# Streptomyces coelicolor SCO5806 – TerD domain-containing protein

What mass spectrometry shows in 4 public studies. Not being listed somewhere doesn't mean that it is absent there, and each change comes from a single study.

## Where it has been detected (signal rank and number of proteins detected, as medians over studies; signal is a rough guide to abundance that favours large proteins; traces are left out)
cultured cells [rank 280 of 1900 (4 studies, 210 to 650)]

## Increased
mycelium of Streptomyces coelicolor M145 from batch fermentations | 41 h vs 29 h after inoculation (after vs before phosphate depletion) | 1.8-fold (n=3)
mycelium of Streptomyces coelicolor M1152 from batch fermentations | 65 h vs 33 h after inoculation (after vs before phosphate depletion) | 2.7-fold (n=3)